LRRFIP1 – Leucine-rich repeat flightless-interacting protein 1 in Homo sapiens (entries 1 to 268 of 1072)

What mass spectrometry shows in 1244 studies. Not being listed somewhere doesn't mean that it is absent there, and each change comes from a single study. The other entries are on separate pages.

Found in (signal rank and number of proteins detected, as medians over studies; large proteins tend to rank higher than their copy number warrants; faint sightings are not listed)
* mammary xenograft tumor (Homo sapiens with Mus musculus) [no. 97 of 8100 (1 study)]
* cultured breast cell line [no. 170 of 6900 (1 study)]
* luminal progenitor cells [no. 190 of 5800 (1 study)]
* BeWo b30 cells [no. 180 of 4000 (1 study)]
* JJN-3 cells [no. 300 of 8400 (1 study)]
* ovarian clear cell carcinoma cells [no. 260 of 6100 (1 study)]
* fibroblasts (Homo sapiens with Murine respirovirus) [no. 310 of 7300 (1 study)]
* MEL202 R625G-DEG cells [no. 330 of 7900 (1 study)]
* pancreatic cancer cell lines [no. 220 of 3500 (1 study)]
* SNU-C5 cells (Homo sapiens with Escherichia coli) [no. 370 of 9100 (1 study)]
* urothelial cells (Homo sapiens with BK polyomavirus) [no. 350 of 7500 (1 study)]
* urothelial cells [no. 360 of 7500 (1 study)]
* monocytes [no. 220 of 3000 (3 studies, 160 to 380)]
* SNU-C5 cells [no. 380 of 8000 (1 study)]
* MCF7 and T47D cells [no. 370 of 7400 (1 study)]
* MCF7-TR cells [no. 150 of 1300 (1 study)]
* HaCaT cells (Homo sapiens with Human alphaherpesvirus 1) [no. 330 of 5800 (1 study)]
* LNCaP AI cells [no. 360 of 6700 (1 study)]
* KM12L4a cells [no. 330 of 5600 (1 study)]
* KBM-7 cells [no. 390 of 7500 (1 study)]
* kidney tubular epithelial cells [no. 440 of 9200 (1 study)]
* K029A cells [no. 380 of 6600 (1 study)]
* THP-1 macrophages (Homo sapiens with Vaccinia virus) [no. 400 of 7200 (1 study)]
* monocyte-derived dendritic cells [no. 230 of 2100 (1 study)]
* 1BR3-hTERT cells [no. 440 of 7400 (1 study)]
* mature monocyte-derived dendritic cells (Homo sapiens with human herpesvirus 2) [no. 320 of 3800 (1 study)]
* VCaP cells [no. 410 of 6300 (2 studies, 270 to 560)]
* SKM-1 cells [no. 410 of 6000 (1 study)]
* bronchial epithelial cells (Homo sapiens with Severe acute respiratory syndrome coronavirus 2) [no. 390 of 5400 (1 study)]
* HFFF2 cells (Homo sapiens with Human betaherpesvirus 5) [no. 440 of 6800 (1 study)]
* OCI-AML5 cells [no. 410 of 5900 (1 study)]
* activated CD4+ T cells [no. 320 of 3400 (1 study)]
* SW1990 cells [no. 460 of 7000 (1 study)]
* A549 cells (Homo sapiens with Simian adenovirus Y25 with Severe acute respiratory syndrome coronavirus 2) [no. 440 of 6400 (1 study)]
* lymphoblastoid cells [no. 330 of 3600 (2 studies, 320 to 340)]
* bronchial epithelial cells (Homo sapiens with Severe acute respiratory syndrome-related coronavirus) [no. 410 of 5400 (1 study)]
* CD34+ hematopoietic stem/progenitor cells [no. 470 of 7000 (1 study)]
* U1 cells (Homo sapiens with Human immunodeficiency virus 1) [no. 450 of 6400 (1 study)]
* monocyte-derived mature dendritic cells (Homo sapiens with Human alphaherpesvirus 2) [no. 360 of 3900 (1 study)]
* H1975 cells [no. 320 of 3000 (1 study)]
* NCI-H1568 cells [no. 500 of 7200 (1 study)]
* mature monocyte-derived dendritic cells (Homo sapiens with human herpesvirus 1) [no. 360 of 3800 (1 study)]
* mature monocyte-derived dendritic cells [no. 370 of 3800 (1 study)]
* low-density neutrophils [no. 340 of 3200 (1 study)]
* HCT-15 cells [no. 480 of 5900 (2 studies, 300 to 660)]
* SD-1 cells [no. 480 of 5700 (1 study)]
* SNU-423 cells [no. 510 of 6600 (1 study)]
* HFFF-TERT fibroblasts (Homo sapiens with Vaccinia virus) [no. 530 of 6900 (2 studies, 320 to 730)]
* HFFF-TERT fibroblasts [no. 530 of 6900 (2 studies, 340 to 730)]
* skin-derived mast cells [no. 410 of 4100 (1 study)]
* neutrophils [no. 350 of 2900 (5 studies, 100 to 450)]
* peripheral blood mononuclear cells [no. 500 of 5900 (5 studies, 230 to 2100)]
* hTERT RPE-1 cells [no. 550 of 7100 (3 studies, 540 to 1200)]
* monocyte-derived mature dendritic cells (Homo sapiens with Human alphaherpesvirus 1) [no. 410 of 3900 (1 study)]
* EOL-1 cells [no. 500 of 5900 (1 study)]
* HFFF2 cells [no. 550 of 6700 (1 study)]
* monocyte-derived mature dendritic cells [no. 420 of 3900 (1 study)]
* Mono-Mac-6 cells [no. 530 of 6000 (1 study)]
* pancreatic neuroendocrine neoplasm [no. 570 of 7000 (1 study)]
* bronchial epithelial cells [no. 420 of 3700 (3 studies, 420 to 1100)]
* fibroblasts (Homo sapiens with human cytomegalovirus) [no. 570 of 6600 (1 study)]
* pleura [no. 520 of 5500 (1 study)]
* LM2 cells [no. 610 of 7400 (1 study)]
* intestine [no. 330 of 2200 (1 study)]
* LS180 cells [no. 750 of 11000 (1 study)]
* SEM cells [no. 660 of 8100 (1 study)]
* UPMM3 cells [no. 420 of 3200 (1 study)]
* KG-1a cells [no. 570 of 6000 (1 study)]
* renal proximal tubular epithelial cells (Homo sapiens with BK polyomavirus) [no. 640 of 7500 (1 study)]
* OCI-Ly1 cells [no. 660 of 7900 (1 study)]
* T2 cells [no. 510 of 4700 (1 study)]
* T cells [no. 470 of 3900 (6 studies, 320 to 1200)]
* renal proximal tubular epithelial cells [no. 650 of 7500 (1 study)]
* urothelial tumoroids [no. 460 of 3800 (1 study)]
* SW480 and SW620 cells [no. 460 of 3700 (1 study)]
* tumor [no. 600 of 6200 (1 study)]
* A-498 cells [no. 550 of 5300 (2 studies, 380 to 730)]
* SIG-M5 cells [no. 580 of 5800 (1 study)]
* PL-21 cells [no. 580 of 5700 (1 study)]
* ML-2 cells [no. 580 of 5800 (1 study)]
* induced regulatory T cells [no. 450 of 3500 (1 study)]
* RC-K8 cells [no. 690 of 7800 (1 study)]
* KG-1 cells [no. 610 of 6000 (1 study)]
* PANC-1 and stellate cell co-culture [no. 370 of 2200 (1 study)]
* RS4;11 cells [no. 600 of 5800 (1 study)]
* RERF-LC-KJ cells [no. 450 of 3300 (1 study)]
* bronchoalveolar lavage fluid (Homo sapiens with Severe acute respiratory syndrome coronavirus 2) [no. 210 of 720 (1 study)]
* memory T cells [no. 590 of 5500 (1 study)]
* SUIT-2.028 cells [no. 340 of 1700 (1 study)]
* Panc 10.05 cells [no. 610 of 5500 (1 study)]
* metastatic pancreatic ductal adenocarcinoma tumor [no. 690 of 7000 (1 study)]
* foreskin fibroblasts [no. 580 of 4900 (2 studies, 180 to 980)]
* HFFF-TERT fibroblasts (Homo sapiens with Human betaherpesvirus 5) [no. 700 of 7000 (2 studies, 450 to 960)]
* ABC-1 cells [no. 490 of 3300 (1 study)]
* synovial membrane [no. 710 of 7000 (1 study)]
* TEX cells [no. 710 of 6800 (1 study)]
* regulatory T cells [no. 480 of 3100 (1 study)]
* DKFZ-BT40 cells [no. 650 of 5600 (1 study)]
* THP-1 cells (Homo sapiens with Mycobacterium marinum) [no. 480 of 3100 (1 study)]
* conventional CD4+ T cells [no. 480 of 3000 (1 study)]
* SKOV3-IP1 cells [no. 700 of 6300 (1 study)]
* umbilical cord blood [no. 410 of 2200 (1 study)]
* MD55A3 cells [no. 780 of 7700 (1 study)]
* GP2d cells [no. 700 of 6200 (1 study)]
* CD4+CCR6+ T cells [no. 630 of 5000 (1 study)]
* TT cells [no. 810 of 8100 (1 study)]
* RCC4 cells [no. 720 of 6300 (1 study)]
* PLB-985 cells [no. 690 of 5900 (1 study)]
* MM6 cells [no. 690 of 5900 (1 study)]
* HSB-2 cells [no. 520 of 3300 (1 study)]
* NCI-H929 cells [no. 840 of 8500 (1 study)]
* urothelial tumor cells [no. 560 of 3700 (1 study)]
* giant cell tumor of bone cells [no. 780 of 7000 (1 study)]
* HPAF-II cells [no. 480 of 2700 (3 studies, 430 to 1000)]
* OKF6/TERT1 cells [no. 600 of 4100 (1 study)]
* ACHN cells [no. 550 of 3400 (1 study)]
* MOLT-16 cells [no. 540 of 3400 (1 study)]
* THP-1 macrophages [no. 600 of 4000 (10 studies, middle half 420 to 970)]
* UPMD2 cells [no. 530 of 3200 (1 study)]
* intrahepatic cholangiocarcinoma cell lines [no. 490 of 2700 (1 study)]
* mammary epithelial and breast cancer cell lines [no. 620 of 4300 (1 study)]
* LOUCY cells [no. 580 of 3600 (1 study)]
* enteroids [no. 760 of 6300 (1 study)]
* HBEC3-KT cells [no. 650 of 4600 (1 study)]
* SCC13 cells [no. 630 of 4400 (1 study)]
* CD4+ T cells [no. 690 of 5200 (4 studies, 420 to 3400)]
* bronchoalveolar lavage fluid [no. 370 of 1400 (4 studies, 240 to 1100)]
* H1944 cells [no. 500 of 2700 (1 study)]
* brain organoids (Homo sapiens with Oropouche virus) [no. 700 of 5200 (1 study)]
* UPMM2 cells [no. 530 of 3000 (1 study)]
* RPTEC/TERT1 cells [no. 570 of 3300 (2 studies, 510 to 630)]
* WM239A cells [no. 830 of 7200 (1 study)]
* ERα-CALUX cells [no. 680 of 4700 (1 study)]
* PNT1A cells [no. 720 of 5300 (1 study)]
* nasal epithelium ALI culture [no. 650 of 4300 (1 study)]
* HCCLM3 cells [no. 770 of 5800 (1 study)]
* lymphoma cell lines [no. 960 of 9100 (1 study)]
* Patu-T cells [no. 530 of 2800 (1 study)]
* NCM460 cells [no. 370 of 1300 (1 study)]
* A549-hACE2 cells (Homo sapiens with Severe acute respiratory syndrome coronavirus 2) [no. 840 of 6700 (1 study)]
* 451Lu cells [no. 650 of 4000 (1 study)]
* honeycomb cyst airway [no. 620 of 3500 (1 study)]
* Panc-1 cells [no. 780 of 5600 (8 studies, middle half 440 to 1300)]
* THP-1 cells [no. 710 of 4600 (18 studies, middle half 510 to 1200)]
* Calu-3 cells (Homo sapiens with Severe acute respiratory syndrome coronavirus 2) [no. 900 of 7400 (4 studies, 410 to 1300)]
* cultured cancer cells [no. 960 of 8300 (1 study)]
* KMS-34 cells [no. 720 of 4700 (1 study)]
* A549-hACE2 cells [no. 860 of 6700 (1 study)]
* nasal epithelium ALI culture (Homo sapiens with Severe acute respiratory syndrome coronavirus 2) [no. 700 of 4300 (1 study)]
* Ewing sarcoma cells [no. 910 of 7300 (1 study)]
* ECRF24 cells [no. 610 of 3300 (1 study)]
* liver spheroids [no. 820 of 5900 (1 study)]
* hepatic stellate cells [no. 860 of 6400 (1 study)]
* MM.1S cells [no. 810 of 5600 (8 studies, middle half 680 to 1100)]
* peripheral blood leukocytes [no. 690 of 4100 (1 study)]
* WM-266-4 cells [no. 550 of 2500 (1 study)]
* spleen [no. 630 of 3200 (1 study)]
* SCC61 cells [no. 650 of 3300 (1 study)]
* OE33 cells [no. 760 of 4600 (2 studies, 730 to 800)]
* 1321N1 cells [no. 1200 of 11000 (1 study)]
* MRC-5 cells (Homo sapiens with Simian adenovirus Y25 with Severe acute respiratory syndrome coronavirus 2) [no. 870 of 5900 (1 study)]
* adipose tissue mast cells [no. 620 of 3000 (1 study)]
* HPNE cells [no. 800 of 4900 (1 study)]
* AsPC-1 cells [no. 720 of 4000 (3 studies, 500 to 770)]
* SQ20B cells [no. 650 of 3200 (1 study)]
* MIA PaCa-2 cells [no. 820 of 5200 (12 studies, middle half 680 to 1400)]
* dental pulp stem cells [no. 760 of 4400 (1 study)]
* U937 cells [no. 840 of 5400 (6 studies, 520 to 1700)]
* naive T cells [no. 850 of 5400 (1 study)]
* cartilage chondrocytes [no. 640 of 3100 (1 study)]
* trophoblast stem cells [no. 830 of 5200 (2 studies, 230 to 1400)]
* mitral valve [no. 630 of 3000 (1 study)]
* low-grade serous ovarian carcinoma cell lines [no. 860 of 5500 (1 study)]
* N/TERT keratinocytes [no. 800 of 4700 (1 study)]
* BT40 cells [no. 800 of 4600 (1 study)]
* CD3+ T cells [no. 650 of 3100 (1 study)]
* colon cancer cells [no. 920 of 6100 (1 study)]
* ME-1 cells [no. 890 of 5800 (1 study)]
* SUIT-2 cells [no. 560 of 2300 (2 studies, 480 to 650)]
* MDA-MB-468 cells [no. 880 of 5600 (5 studies, 560 to 1700)]
* OPM-2 cells [no. 1100 of 8100 (1 study)]
* intestinal epithelial cell monolayers [no. 880 of 5500 (1 study)]
* HEL92.1.7 cells [no. 910 of 5800 (1 study)]
* HPDE cells [no. 600 of 2500 (1 study)]
* hCMEC/D3 cells [no. 880 of 5500 (2 studies, 870 to 900)]
* naive B cells [no. 690 of 3300 (2 studies, 650 to 720)]
* BJ-5ta cells [no. 960 of 6400 (1 study)]
* Hep3B2.1-7 cells [no. 980 of 6600 (1 study)]
* CD8+ T cells [no. 590 of 2400 (4 studies, 450 to 770)]
* A549 cells (Homo sapiens with Influenza B virus) [no. 880 of 5300 (1 study)]
* SK-OV-3 cells [no. 800 of 4400 (4 studies, 320 to 1900)]
* HT-29 cells [no. 1100 of 7500 (5 studies, 210 to 2400)]
* skin mast cells [no. 660 of 2900 (1 study)]
* HPAC cells [no. 600 of 2400 (3 studies, 470 to 630)]
* MRC-5 cells [no. 850 of 4700 (2 studies, 720 to 970)]
* GAMG cells [no. 1000 of 7000 (2 studies, 560 to 1500)]
* H226 cells [no. 700 of 3100 (1 study)]
* NB4 cells [no. 870 of 4900 (2 studies, 580 to 1200)]
* SNU-387 cells [no. 990 of 6300 (2 studies, 500 to 1500)]
* PSN1 cells [no. 1200 of 8900 (1 study)]
* meibomian gland carcinoma cells [no. 770 of 3800 (1 study)]
* bladder cancer cell lines [no. 880 of 4900 (1 study)]
* AC16 cells (Homo sapiens with Severe acute respiratory syndrome coronavirus 2) [no. 830 of 4400 (1 study)]
* iPSC-derived astrocytes (Homo sapiens with JC polyomavirus) [no. 1100 of 7600 (1 study)]
* LN-229 cells [no. 410 of 1100 (1 study)]
* mesenchymal stem cells [no. 880 of 4800 (4 studies, 110 to 1900)]
* 786-O cells [no. 590 of 2200 (1 study)]
* A549 cells [no. 1000 of 6200 (31 studies, middle half 500 to 1600)]
* coronary artery smooth muscle cells [no. 760 of 3600 (2 studies, 750 to 770)]
* keratinocytes [no. 810 of 4100 (6 studies, 720 to 1600)]
* HaCaT cells [no. 800 of 3900 (7 studies, 330 to 1700)]
* blood neutrophils [no. 790 of 3800 (9 studies, middle half 630 to 1000)]
* THP-1 cells (Homo sapiens with Semliki Forest virus) [no. 900 of 4900 (1 study)]
* peripheral blood AML blasts [no. 950 of 5500 (1 study)]
* B cells [no. 690 of 2900 (3 studies, 180 to 700)]
* LM3 cells [no. 930 of 5300 (1 study)]
* leukemic stem/progenitor cells [no. 1100 of 7800 (1 study)]
* Ishikawa cells [no. 950 of 5400 (2 studies, 720 to 1200)]
* A549-ACE2 cells (Homo sapiens with Severe acute respiratory syndrome-related coronavirus) [no. 980 of 5700 (1 study)]
* colon organoids [no. 750 of 3300 (3 studies, 280 to 1400)]
* Jurkat cells [no. 970 of 5600 (19 studies, middle half 750 to 1400)]
* A549-ACE2 cells (Homo sapiens with Severe acute respiratory syndrome coronavirus 2) [no. 980 of 5700 (3 studies, 540 to 1200)]
* pericytes (Homo sapiens with Severe acute respiratory syndrome coronavirus 2) [no. 1100 of 6500 (1 study)]
* microglia [no. 1100 of 7200 (1 study)]
* pancreatic β-like cell spheroids [no. 640 of 2400 (1 study)]
* A549 cells (Homo sapiens with Influenza A virus) [no. 1100 of 7100 (4 studies, 850 to 1100)]
* dermal lymphatic endothelial cells [no. 900 of 4600 (1 study)]
* AML blasts [no. 1000 of 5800 (2 studies, 810 to 1200)]
* RPMI-8226 cells [no. 1000 of 6200 (2 studies, 480 to 1600)]
* monocyte-derived macrophages [no. 830 of 3900 (10 studies, middle half 500 to 930)]
* JSQ-3 cells [no. 760 of 3300 (1 study)]
* A1847 cells [no. 880 of 4400 (1 study)]
* JeKo-1 cells [no. 1000 of 5500 (1 study)]
* Caki-1 cells [no. 780 of 3400 (1 study)]
* A549-ACE2 cells [no. 1000 of 5700 (3 studies, 660 to 1300)]
* HPB-ALL cells [no. 770 of 3200 (1 study)]
* A431/CCKBR cells [no. 800 of 3500 (1 study)]
* lung airway cells [no. 520 of 1500 (1 study)]
* colorectal cancer organoids [no. 1100 of 6200 (3 studies, 1000 to 2300)]
* colon submucosa/wall [no. 750 of 3000 (1 study)]
* HGEK-16 gingival keratinocytes (Homo sapiens with Aggregatibacter aphrophilus) [no. 780 of 3300 (1 study)]
* AC16 cells [no. 1100 of 6500 (2 studies, 890 to 1300)]
* kidney tubulointerstitium [no. 1100 of 6800 (1 study)]
* liver sinusoidal endothelial cells [no. 1100 of 6800 (1 study)]
* synovial fibroblasts [no. 880 of 4100 (2 studies, 110 to 1600)]
* U-87 MG cells [no. 1200 of 7400 (3 studies, 680 to 3400)]
* alveolar type 2 epithelial cells [no. 700 of 2600 (1 study)]
* dermal microvascular endothelial cells [no. 1100 of 6700 (2 studies, 450 to 1800)]
* HGEK-16 gingival keratinocytes (Homo sapiens with Aggregatibacter actinomycetemcomitans) [no. 800 of 3300 (1 study)]
* A549 cells (Homo sapiens with Human adenovirus C serotype 5) [no. 1000 of 5600 (1 study)]
* SK-MEL-147 cells [no. 1200 of 8000 (1 study)]
* HUVEC [no. 1100 of 6300 (6 studies, 990 to 3400)]
* H4 cells [no. 1000 of 5100 (1 study)]
* HLE-B3 cells [no. 950 of 4600 (1 study)]
* SK-MEL-28 cells [no. 1200 of 7000 (2 studies, 840 to 1500)]
* MDA-MB-436 cells [no. 570 of 1600 (1 study)]
* SU.86.86 cells [no. 1200 of 7900 (1 study)]
* HCT116 cells [no. 1000 of 5100 (34 studies, middle half 770 to 1300)]
* peripheral blood leukemia cells [no. 1100 of 5600 (3 studies, 870 to 1200)]
* CFPAC-1 cells [no. 660 of 2200 (2 studies, 630 to 700)]
* RKO cells [no. 1100 of 5600 (8 studies, middle half 940 to 1300)]
* CCRF-CEM cells [no. 860 of 3600 (1 study)]
* embryoid bodies [no. 1200 of 7200 (1 study)]
* 143B cells [no. 960 of 4500 (1 study)]
* LS1034 cells [no. 1300 of 7900 (1 study)]
* valve interstitial cells [no. 1300 of 7600 (1 study)]
* cancer cell lines [no. 1200 of 6900 (2 studies, 1000 to 1400)]
* KGN cells [no. 920 of 4100 (3 studies, 820 to 960)]